Title: Rattus norvegicus Strip1 (Striatin-interacting protein 1)

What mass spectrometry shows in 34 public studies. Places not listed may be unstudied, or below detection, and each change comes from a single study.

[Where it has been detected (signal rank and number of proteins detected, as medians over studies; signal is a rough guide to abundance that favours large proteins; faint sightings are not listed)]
  INS-1E cells  no. 2300 of 10000 (1 study)
  blood  no. 840 of 1400 (1 study)
  cortical neurons  no. 1600 of 4700 (1 study)
  neurointermediate lobe of pituitary  no. 2300 of 7000 (1 study)
  frontal cortex  no. 2100 of 5800 (2 studies, 1600 to 2700)
  lung  no. 2600 of 7600 (2 studies, 2000 to 3200)
  NR8383 cells  no. 2300 of 6000 (1 study)
  hippocampus  no. 2500 of 6400 (4 studies, 2100 to 3300)
  R28 cells  no. 2100 of 4200 (1 study)
  cerebellum molecular layer  no. 2300 of 5100 (1 study)
  heart primordium  no. 2800 of 7200 (1 study)
  primitive heart tube  no. 2800 of 7100 (1 study)
  cardiomyocytes  no. 2500 of 5500 (1 study)
  oligodendrocyte precursor cells  no. 2000 of 3400 (1 study)
  medial amygdala  no. 2400 of 4500 (1 study)
  PC12 cells  no. 2200 of 3900 (1 study)
  skeletal muscle  no. 2100 of 3400 (1 study)
  cerebellar white matter  no. 2700 of 4900 (1 study)
  bone marrow mesenchymal stromal cells  no. 3300 of 7300 (1 study)
  medial prefrontal cortex  no. 2700 of 4500 (1 study)
  spinal cord  no. 3300 of 6700 (2 studies, 3100 to 3500)
  heart  no. 3000 of 5700 (2 studies, 2900 to 3200)
  astrocytes  no. 2500 of 3700 (1 study)
  brain  no. 2600 of 3900 (3 studies, 2000 to 3600)
  cultured neuronal cells  no. 3300 of 6300 (1 study)
  left atrium  no. 3200 of 5600 (1 study)
  right ventricle  no. 3100 of 5300 (1 study)
  submandibular gland  no. 2900 of 4700 (1 study)
  left ventricle  no. 3200 of 5400 (1 study)
  right atrium  no. 3400 of 5700 (1 study)
  nucleus accumbens  no. 3600 of 5900 (2 studies, 2800 to 4500)
  trigeminal ganglion  no. 3300 of 4800 (1 study)

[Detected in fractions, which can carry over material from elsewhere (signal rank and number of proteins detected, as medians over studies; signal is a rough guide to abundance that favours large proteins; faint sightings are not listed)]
  INS-1E cells, cytoplasm  no. 1300 of 6800 (1 study)
  frontal cortex, synaptosomes  no. 1800 of 6700 (1 study)
  INS-1E cells, membranes  no. 2500 of 9300 (1 study)

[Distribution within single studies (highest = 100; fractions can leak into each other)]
  fractions of INS-1E cells: cytoplasm 100, whole 42, membranes 32, nucleus 15

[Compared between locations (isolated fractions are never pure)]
  Rattus norvegicus INS-1E cells | cytoplasm vs total lysate | 1.7-fold higher (n=3)
  Rattus norvegicus INS-1E cells | membrane fraction vs total lysate | 1.6-fold lower (n=3)
  Rattus norvegicus INS-1E cells | nucleus vs total lysate | 3-fold lower (n=3)
  Rattus norvegicus | leg muscle vs kidney | 3.5-fold higher (n=4)